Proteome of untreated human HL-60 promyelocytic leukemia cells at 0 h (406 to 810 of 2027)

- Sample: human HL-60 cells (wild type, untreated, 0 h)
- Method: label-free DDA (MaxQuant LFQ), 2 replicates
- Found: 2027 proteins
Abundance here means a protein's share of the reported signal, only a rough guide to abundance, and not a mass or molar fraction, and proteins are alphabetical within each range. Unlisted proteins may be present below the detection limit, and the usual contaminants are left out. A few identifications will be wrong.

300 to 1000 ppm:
gene,protein_name
ACP1,Low molecular weight phosphotyrosine protein phosphatase
AIMP1,Aminoacyl tRNA synthase complex-interacting multifunctional protein 1
ALYREF,THO complex subunit 4
ANP32E,Acidic leucine-rich nuclear phosphoprotein 32 family member E
ANXA11,Annexin A11
ARF1/ARF3,ADP-ribosylation factor 1
ARPC5,Actin-related protein 2/3 complex subunit 5
ATP1A1,Sodium/potassium-transporting ATPase subunit alpha-1
ATP5PO,"ATP synthase peripheral stalk subunit OSCP, mitochondrial"
BASP1,Brain acid soluble protein 1
BOLA2,BolA-like protein 2
BSG,Basigin
BUB3,Mitotic checkpoint protein BUB3
CALU,Calumenin
CAPRIN1,Caprin-1
CD44,CD44 antigen
CDC42,Cell division control protein 42 homolog
CHD4,Chromodomain-helicase-DNA-binding protein 4
COMT,Catechol O-methyltransferase
COPB2,Coatomer subunit beta'
CSNK2A1/CSNK2A3,Casein kinase II subunit alpha
CYB5B,Cytochrome b5 type B
DDX1,ATP-dependent RNA helicase DDX1
DDX18,ATP-dependent RNA helicase DDX18
DDX39B,Spliceosome RNA helicase DDX39B
DDX6,Probable ATP-dependent RNA helicase DDX6
DIAPH1,Protein diaphanous homolog 1
DLD,"Dihydrolipoyl dehydrogenase, mitochondrial"
ECH1,"Delta(3,5)-Delta(2,4)-dienoyl-CoA isomerase, mitochondrial"
EIF2S1,Eukaryotic translation initiation factor 2 subunit 1
EIF3A,Eukaryotic translation initiation factor 3 subunit A
EIF3C/EIF3CL,Eukaryotic translation initiation factor 3 subunit C
EIF3F,Eukaryotic translation initiation factor 3 subunit F
EIF3L,Eukaryotic translation initiation factor 3 subunit L
EIF4G1,Eukaryotic translation initiation factor 4 gamma 1
EIF6,Eukaryotic translation initiation factor 6
ELAVL1,ELAV-like protein 1
EWSR1,RNA-binding protein EWS
FDPS,Farnesyl pyrophosphate synthase
FH,"Fumarate hydratase, mitochondrial"
FKBP1A,Peptidyl-prolyl cis-trans isomerase FKBP1A
FKBP3,Peptidyl-prolyl cis-trans isomerase FKBP3
FKBP5,Peptidyl-prolyl cis-trans isomerase FKBP5
FUS,RNA-binding protein FUS
G3BP1,Ras GTPase-activating protein-binding protein 1
G6PD,Glucose-6-phosphate 1-dehydrogenase
GATD3,"Glutamine amidotransferase-like class 1 domain-containing protein 3, mitochondrial"
GCN1,Stalled ribosome sensor GCN1
GLRX3,Glutaredoxin-3
HADH,"Hydroxyacyl-coenzyme A dehydrogenase, mitochondrial"
HCFC1,Host cell factor 1
HINT1,Adenosine 5'-monophosphoramidase HINT1
HLA-C,"HLA class I histocompatibility antigen, C alpha chain"
HMGA1,High mobility group protein HMG-I/HMG-Y
HMGCS1,"Hydroxymethylglutaryl-CoA synthase, cytoplasmic"
HNRNPA0,Heterogeneous nuclear ribonucleoprotein A0
HNRNPUL1,Heterogeneous nuclear ribonucleoprotein U-like protein 1
HSPH1,Heat shock protein 105 kDa
IGF2BP1,Insulin-like growth factor 2 mRNA-binding protein 1
IGLL1,Immunoglobulin lambda-like polypeptide 1
IPO7,Importin-7
IRF2BP2,Interferon regulatory factor 2-binding protein 2
ITM2C,Integral membrane protein 2C
LAMP2,Lysosome-associated membrane glycoprotein 2
LGALS9,Galectin-9
LRRC59,Leucine-rich repeat-containing protein 59
LUC7L2,Putative RNA-binding protein Luc7-like 2
MAPRE1,Microtubule-associated protein RP/EB family member 1
MAT2B,Methionine adenosyltransferase 2 subunit beta
MGST1,Microsomal glutathione S-transferase 1
MNDA,Myeloid cell nuclear differentiation antigen
MRTO4,mRNA turnover protein 4 homolog
MTA2,Metastasis-associated protein MTA2
MTDH,Protein LYRIC
MTPN,Myotrophin
MYL12A/MYL12B/MYL9,Myosin regulatory light chain 12A
NIT2,Omega-amidase NIT2
NNT,"NAD(P) transhydrogenase, mitochondrial"
NOLC1,Nucleolar and coiled-body phosphoprotein 1
NOP2,28S rRNA (cytosine(4447)-C(5))-methyltransferase
NUDT21,Cleavage and polyadenylation specificity factor subunit 5
NUP205,Nuclear pore complex protein Nup205
NUP210,Nuclear pore membrane glycoprotein 210
PABPN1,Polyadenylate-binding protein 2
PAK2,Serine/threonine-protein kinase PAK 2
PCBP2,Poly(rC)-binding protein 2
PDHA1,"Pyruvate dehydrogenase E1 component subunit alpha, somatic form, mitochondrial"
PDHB,"Pyruvate dehydrogenase E1 component subunit beta, mitochondrial"
PGM2,Phosphopentomutase
PLIN3,Perilipin-3
PSAT1,Phosphoserine aminotransferase
PSMA7,Proteasome subunit alpha type-7
PSMB8,Proteasome subunit beta type-8
PSMC3,26S proteasome regulatory subunit 6A
PSMD1,26S proteasome non-ATPase regulatory subunit 1
PSMD11,26S proteasome non-ATPase regulatory subunit 11
PSMD13,26S proteasome non-ATPase regulatory subunit 13
PSMD3,26S proteasome non-ATPase regulatory subunit 3
PSME2,Proteasome activator complex subunit 2
PSME3,Proteasome activator complex subunit 3
PUF60,Poly(U)-binding-splicing factor PUF60
PYGL,"Glycogen phosphorylase, liver form"
RAB11B/RAB11A,Ras-related protein Rab-11B
RBM14,RNA-binding protein 14
RBM8A,RNA-binding protein 8A
RPL21,Large ribosomal subunit protein eL21
RPL26/RPL26L1,Large ribosomal subunit protein uL24
RPL32,Large ribosomal subunit protein eL32
RPL8,Large ribosomal subunit protein uL2
RPS15A,Small ribosomal subunit protein uS8
RPS23,Small ribosomal subunit protein uS12
RPS24,Small ribosomal subunit protein eS24
RPS28,Small ribosomal subunit protein eS28
RRM1,Ribonucleoside-diphosphate reductase large subunit
RSL1D1,Ribosomal L1 domain-containing protein 1
RTCB,RNA-splicing ligase RtcB homolog
RTN4,Reticulon-4
S100A4,Protein S100-A4
SARS1,"Serine--tRNA ligase, cytoplasmic"
SDHA,"Succinate dehydrogenase [ubiquinone] flavoprotein subunit, mitochondrial"
SEPTIN6,Septin-6
SEPTIN7,Septin-7
SF3A3,Splicing factor 3A subunit 3
SF3B2,Splicing factor 3B subunit 2
SLK,STE20-like serine/threonine-protein kinase
SNRPB/SNRPN,Small nuclear ribonucleoprotein-associated proteins B and B'
SNRPE,Small nuclear ribonucleoprotein E
SPTAN1,"Spectrin alpha chain, non-erythrocytic 1"
SRPRB,Signal recognition particle receptor subunit beta
SSBP1,"Single-stranded DNA-binding protein, mitochondrial"
STOML2,"Stomatin-like protein 2, mitochondrial"
STRAP,Serine-threonine kinase receptor-associated protein
TARS1,"Threonine--tRNA ligase 1, cytoplasmic"
THRAP3,Thyroid hormone receptor-associated protein 3
TOMM22,Mitochondrial import receptor subunit TOM22 homolog
TPD52L2,Tumor protein D54
TPR,Nucleoprotein TPR
TRA2B,Transformer-2 protein homolog beta
TTLL12,Tubulin--tyrosine ligase-like protein 12
TWF2,Twinfilin-2
UBA2,SUMO-activating enzyme subunit 2
UBE2K,Ubiquitin-conjugating enzyme E2 K
UBE2N/UBE2NL,Ubiquitin-conjugating enzyme E2 N
UBTF,Nucleolar transcription factor 1
UGGT1,UDP-glucose:glycoprotein glucosyltransferase 1
UQCRC1,"Cytochrome b-c1 complex subunit 1, mitochondrial"
USP14,Ubiquitin carboxyl-terminal hydrolase 14
UTRN,Utrophin
VCL,Vinculin
YWHAH,14-3-3 protein eta

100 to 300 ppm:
symbol,name
AAAS,Aladin
ABCF1,ATP-binding cassette sub-family F member 1
ABHD14B,Putative protein-lysine deacylase ABHD14B
ACADM,"Medium-chain specific acyl-CoA dehydrogenase, mitochondrial"
ACAT2,"Acetyl-CoA acetyltransferase, cytosolic"
ACIN1,Apoptotic chromatin condensation inducer in the nucleus
ACOT7,Cytosolic acyl coenzyme A thioester hydrolase
ACTL6A,Actin-like protein 6A
ACTN1,Alpha-actinin-1
ADAR,Double-stranded RNA-specific adenosine deaminase
ADH5,Alcohol dehydrogenase class-3
ADSL,Adenylosuccinate lyase
ADSS2,Adenylosuccinate synthetase isozyme 2
AIFM1,"Apoptosis-inducing factor 1, mitochondrial"
AIMP2,Aminoacyl tRNA synthase complex-interacting multifunctional protein 2
AKR1A1,Aldo-keto reductase family 1 member A1
ALDH18A1,Delta-1-pyrroline-5-carboxylate synthase
ANPEP,Aminopeptidase N
ANXA7,Annexin A7
APEH,Acylamino-acid-releasing enzyme
APMAP,Adipocyte plasma membrane-associated protein
APRT,Adenine phosphoribosyltransferase
ARHGEF1,Rho guanine nucleotide exchange factor 1
ATP1B3,Sodium/potassium-transporting ATPase subunit beta-3
ATP5F1C,"ATP synthase F(1) complex subunit gamma, mitochondrial"
ATP5PB,"ATP synthase peripheral stalk subunit b, mitochondrial"
ATP5PD,"ATP synthase peripheral stalk subunit d, mitochondrial"
ATP6V1B2,"V-type proton ATPase subunit B, brain isoform"
ATXN2L,Ataxin-2-like protein
BLMH,Bleomycin hydrolase
BOP1,Ribosome biogenesis protein BOP1
BZW2,eIF5-mimic protein 1
CAPN1,Calpain-1 catalytic subunit
CCAR2,Cell cycle and apoptosis regulator protein 2
CDC37,Hsp90 co-chaperone Cdc37
CDK1,Cyclin-dependent kinase 1
CDV3,Protein CDV3 homolog
CHMP4A,Charged multivesicular body protein 4a
CLEC11A,C-type lectin domain family 11 member A
CMPK1,UMP-CMP kinase
CNPY2,Protein canopy homolog 2
COLGALT1,Procollagen galactosyltransferase 1
COPG1,Coatomer subunit gamma-1
CORO7,Coronin-7
COX5B,"Cytochrome c oxidase subunit 5B, mitochondrial"
CPSF6,Cleavage and polyadenylation specificity factor subunit 6
CPT1A,"Carnitine O-palmitoyltransferase 1, liver isoform"
CTPS1,CTP synthase 1
CTSC,Dipeptidyl peptidase 1
CTSS,Cathepsin S
CUTA,Protein CutA
CWF19L1,CWF19-like protein 1
CYB5R3,NADH-cytochrome b5 reductase 3
CYC1,"Cytochrome c1, heme protein, mitochondrial"
CYCS,Cytochrome c
CYRIB,CYFIP-related Rac1 interactor B
DAD1,Dolichyl-diphosphooligosaccharide--protein glycosyltransferase subunit DAD1
DAZAP1,DAZ-associated protein 1
DBI,Acyl-CoA-binding protein
DDT/DDTL,D-dopachrome decarboxylase
DDX19A/DDX19B,ATP-dependent RNA helicase DDX19A
DDX39A,ATP-dependent RNA helicase DDX39A
DDX46,Probable ATP-dependent RNA helicase DDX46
DKC1,H/ACA ribonucleoprotein complex subunit DKC1
DNAJA1,DnaJ homolog subfamily A member 1
DNM2,Dynamin-2
DNPH1,5-hydroxymethyl-dUMP N-hydrolase
DOCK2,Dedicator of cytokinesis protein 2
DPP3,Dipeptidyl peptidase 3
DPYSL2,Dihydropyrimidinase-related protein 2
DRG1,Developmentally-regulated GTP-binding protein 1
DTYMK,Thymidylate kinase
EBP,"3-beta-hydroxysteroid-Delta(8),Delta(7)-isomerase"
ECHS1,"Enoyl-CoA hydratase, mitochondrial"
EFHD2,EF-hand domain-containing protein D2
EIF1/EIF1B,Eukaryotic translation initiation factor 1
EIF2A,Eukaryotic translation initiation factor 2A
EIF2S2,Eukaryotic translation initiation factor 2 subunit 2
EIF3D,Eukaryotic translation initiation factor 3 subunit D
EIF3E,Eukaryotic translation initiation factor 3 subunit E
EIF3G,Eukaryotic translation initiation factor 3 subunit G
EIF3I,Eukaryotic translation initiation factor 3 subunit I
EIF3K,Eukaryotic translation initiation factor 3 subunit K
EIF4E,Eukaryotic translation initiation factor 4E
EIF4G2,Eukaryotic translation initiation factor 4 gamma 2
ELMO1,Engulfment and cell motility protein 1
EPB41,Protein 4.1
EPX,Eosinophil peroxidase
ERO1A,ERO1-like protein alpha
ERP44,Endoplasmic reticulum resident protein 44
EZR,Ezrin
FBP1,"Fructose-1,6-bisphosphatase 1"
FUBP3,Far upstream element-binding protein 3
GAR1,H/ACA ribonucleoprotein complex subunit 1
GARS1,Glycine--tRNA ligase
GEMIN5,Gem-associated protein 5
GGH,Gamma-glutamyl hydrolase
GLUD1,"Glutamate dehydrogenase 1, mitochondrial"
GNB1,Guanine nucleotide-binding protein G(I)/G(S)/G(T) subunit beta-1
GRK2/GRK3,Beta-adrenergic receptor kinase 1
GRPEL1,"GrpE protein homolog 1, mitochondrial"
GSTK1,Glutathione S-transferase kappa 1
GTPBP4,GTP-binding protein 4
HAT1,Histone acetyltransferase type B catalytic subunit
HDLBP,Vigilin
HEXA,Beta-hexosaminidase subunit alpha
HNRNPH3,Heterogeneous nuclear ribonucleoprotein H3
HSD17B11,Estradiol 17-beta-dehydrogenase 11
HSD17B12,Very-long-chain 3-oxoacyl-CoA reductase
HYPK,Huntingtin-interacting protein K
IGF2BP3,Insulin-like growth factor 2 mRNA-binding protein 3
ITM2A,Integral membrane protein 2A
ITPA,Inosine triphosphate pyrophosphatase
JPT1,Jupiter microtubule associated homolog 1
KHDRBS1,"KH domain-containing, RNA-binding, signal transduction-associated protein 1"
KIF5B,Kinesin-1 heavy chain
KPNA2,Importin subunit alpha-1
LARP1,La-related protein 1
LBR,Delta(14)-sterol reductase LBR
LETM1,Mitochondrial proton/calcium exchanger protein
LMNB2,Lamin-B2
LPCAT2,Lysophosphatidylcholine acyltransferase 2
LRRC47,Leucine-rich repeat-containing protein 47
LYPLA1,Acyl-protein thioesterase 1
MAPK1,Mitogen-activated protein kinase 1
MCTS1,Malignant T-cell-amplified sequence 1
METAP1,Methionine aminopeptidase 1
MKI67,Proliferation marker protein Ki-67
MLEC,Malectin
MRPL12,Large ribosomal subunit protein bL12m
MSH6,DNA mismatch repair protein Msh6
MTCH2,Mitochondrial carrier homolog 2
MTREX,Exosome RNA helicase MTR4
NAA15,"N-alpha-acetyltransferase 15, NatA auxiliary subunit"
NAMPT,Nicotinamide phosphoribosyltransferase
NAPA,Alpha-soluble NSF attachment protein
NAT10,RNA cytidine acetyltransferase
NCBP1,Nuclear cap-binding protein subunit 1
NDFIP1,NEDD4 family-interacting protein 1
NDUFS1,"NADH-ubiquinone oxidoreductase 75 kDa subunit, mitochondrial"
NDUFS2,"NADH dehydrogenase [ubiquinone] iron-sulfur protein 2, mitochondrial"
NHERF1,Na(+)/H(+) exchange regulatory cofactor NHE-RF1
NOMO1/NOMO3/NOMO2,BOS complex subunit NOMO1
NPM3,Nucleoplasmin-3
NSFL1C,NSFL1 cofactor p47
NSUN2,RNA cytosine C(5)-methyltransferase NSUN2
NUMA1,Nuclear mitotic apparatus protein 1
NUP155,Nuclear pore complex protein Nup155
NUP93,Nuclear pore complex protein Nup93
OTUB1,Ubiquitin thioesterase OTUB1
PACSIN2,Protein kinase C and casein kinase substrate in neurons protein 2
PCMT1,Protein-L-isoaspartate(D-aspartate) O-methyltransferase
PDCD4,Programmed cell death protein 4
PDCD5,Programmed cell death protein 5
PES1,Pescadillo homolog
PFAS,Phosphoribosylformylglycinamidine synthase
PFDN2,Prefoldin subunit 2
PFKP,"ATP-dependent 6-phosphofructokinase, platelet type"
PGLS,6-phosphogluconolactonase
PITPNB,Phosphatidylinositol transfer protein beta isoform
PPT1,Palmitoyl-protein thioesterase 1
PRAM1,PML-RARA-regulated adapter molecule 1
PRDX2,Peroxiredoxin-2
PRMT5,Protein arginine N-methyltransferase 5
PSMA3,Proteasome subunit alpha type-3
PSMA4,Proteasome subunit alpha type-4
PSMB2,Proteasome subunit beta type-2
PSMC1,26S proteasome regulatory subunit 4
PSMC2,26S proteasome regulatory subunit 7
PSMC4,26S proteasome regulatory subunit 6B
PSMC5,26S proteasome regulatory subunit 8
PSMD12,26S proteasome non-ATPase regulatory subunit 12
PSMD2,26S proteasome non-ATPase regulatory subunit 2
PSMD7,26S proteasome non-ATPase regulatory subunit 7
PSMF1,Proteasome inhibitor PI31 subunit
RAB14,Ras-related protein Rab-14
RAB2A/RAB2B,Ras-related protein Rab-2A
RAD23B,UV excision repair protein RAD23 homolog B
RALY,RNA-binding protein Raly
RANBP2,E3 SUMO-protein ligase RanBP2
RANGAP1,Ran GTPase-activating protein 1
RAP1B/RAP1BL,Ras-related protein Rap-1b
RBBP7,Histone-binding protein RBBP7
RBM12,RNA-binding protein 12
RBM39,RNA-binding protein 39
RNASE2,Non-secretory ribonuclease
RNASEH2B,Ribonuclease H2 subunit B
RNASET2,Ribonuclease T2
RNMT,mRNA cap guanine-N(7) methyltransferase
RNPEP,Aminopeptidase B
RO60,RNA-binding protein RO60
RPA1,Replication protein A 70 kDa DNA-binding subunit
RPL28,Large ribosomal subunit protein eL28
RPL29,Large ribosomal subunit protein eL29
RPL35,Large ribosomal subunit protein uL29
RPL35A,Large ribosomal subunit protein eL33
RPL37A,Large ribosomal subunit protein eL43
RPS21,Small ribosomal subunit protein eS21
RPS26/RPS26P11,Small ribosomal subunit protein eS26
RPS27A/UBB/UBC,Ubiquitin-ribosomal protein eS31 fusion protein
RRP1B,Ribosomal RNA processing protein 1 homolog B
SAE1,SUMO-activating enzyme subunit 1
SAFB,Scaffold attachment factor B1
SARNP,SAP domain-containing ribonucleoprotein
SCCPDH,Saccharopine dehydrogenase-like oxidoreductase
SEC22B,Vesicle-trafficking protein SEC22b
SEPTIN2,Septin-2
SEPTIN9,Septin-9
SERPINB1,Leukocyte elastase inhibitor
SF1,Splicing factor 1
SFXN1,Sideroflexin-1
SH3BGRL3,SH3 domain-binding glutamic acid-rich-like protein 3
SLC1A5,Neutral amino acid transporter B(0)
SLC3A2,Amino acid transporter heavy chain SLC3A2
SMARCC1,SWI/SNF complex subunit SMARCC1
SMC3,Structural maintenance of chromosomes protein 3
SMCHD1,Structural maintenance of chromosomes flexible hinge domain-containing protein 1
SNRNP40,U5 small nuclear ribonucleoprotein 40 kDa protein
SNRPA1,U2 small nuclear ribonucleoprotein A'
SORD,Sorbitol dehydrogenase
SPN,Leukosialin
SRGN,Serglycin
SRP14,Signal recognition particle 14 kDa protein
SRP9,Signal recognition particle 9 kDa protein
SRRM1,Serine/arginine repetitive matrix protein 1
SRRT,Serrate RNA effector molecule homolog
STOM,Stomatin
STT3A,Dolichyl-diphosphooligosaccharide--protein glycosyltransferase subunit STT3A
SUGT1,Protein SGT1 homolog
SUPT5H,Transcription elongation factor SPT5
TBCA,Tubulin-specific chaperone A
TBL1XR1/TBL1X,F-box-like/WD repeat-containing protein TBL1XR1
TECR,Very-long-chain enoyl-CoA reductase
TFAM,"Transcription factor A, mitochondrial"
TMED10,Transmembrane emp24 domain-containing protein 10
TMPO,"Lamina-associated polypeptide 2, isoform alpha"
TNPO1,Transportin-1
TOP2B,DNA topoisomerase 2-beta
TPP1,Tripeptidyl-peptidase 1
TPT1,Translationally-controlled tumor protein
TXNDC5,Thioredoxin domain-containing protein 5
UBE2I,SUMO-conjugating enzyme UBC9
UBXN1,UBX domain-containing protein 1
UGP2,UTP--glucose-1-phosphate uridylyltransferase
UPF1,Regulator of nonsense transcripts 1
UQCRFS1/UQCRFS1P1,"Cytochrome b-c1 complex subunit Rieske, mitochondrial"
UROD,Uroporphyrinogen decarboxylase
USP39,Ubiquitin carboxyl-terminal hydrolase 39
VAMP8,Vesicle-associated membrane protein 8
VAPA,Vesicle-associated membrane protein-associated protein A
VRK1,Serine/threonine-protein kinase VRK1
XRN2,5'-3' exoribonuclease 2
YBX3,Y-box-binding protein 3
ZC3HAV1,Zinc finger CCCH-type antiviral protein 1
ZYX,Zyxin